Polyadenylate-binding protein (LOC100381531) in Zea mays

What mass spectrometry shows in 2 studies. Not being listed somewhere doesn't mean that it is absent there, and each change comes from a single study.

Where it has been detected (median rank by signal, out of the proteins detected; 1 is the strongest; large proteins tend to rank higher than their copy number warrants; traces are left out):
* leaf: #760 of 1500 (1 study)
* root: #2500 of 5200 (1 study)

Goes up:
* leaves of popcorn maize seedlings of the osmotic-tolerant inbred line 1824-2; PEG osmotic stress vs control in tolerant line: 1.7-fold (n=3)